## Bos taurus HSD17B11 Hydroxysteroid (17-beta) dehydrogenase 11 [Q2KIS5]

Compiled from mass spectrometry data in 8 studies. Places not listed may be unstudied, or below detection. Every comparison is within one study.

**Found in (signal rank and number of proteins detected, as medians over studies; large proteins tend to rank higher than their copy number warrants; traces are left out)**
• kidney [no. 340 of 5200 (1 study)]
• blastocyst [no. 370 of 2200 (2 studies, 260 to 480)]
• anterior pituitary [no. 1800 of 3800 (1 study)]
• testis [no. 2200 of 4400 (1 study)]
• myoblasts [no. 2300 of 4800 (1 study)]
• arcuate nucleus [no. 2300 of 4300 (1 study)]
• granulosa cells [no. 2400 of 4100 (1 study)]

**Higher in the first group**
• primary bovine myoblast lines derived from skeletal muscle and expanded in culture; conventional differentiation medium vs undifferentiated myoblasts in myoblast medium: 1.5x (n=2)